Title: Prss44 Serine protease 44 in Mus musculus

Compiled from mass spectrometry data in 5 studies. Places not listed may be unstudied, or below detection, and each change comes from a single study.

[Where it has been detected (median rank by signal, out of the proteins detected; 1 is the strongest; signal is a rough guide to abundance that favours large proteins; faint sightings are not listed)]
- round spermatids; no. 1900 of 5200 (1 study)
- sperm; no. 1700 of 4200 (3 studies, 1200 to 1800)
- testis; no. 5400 of 8400 (1 study)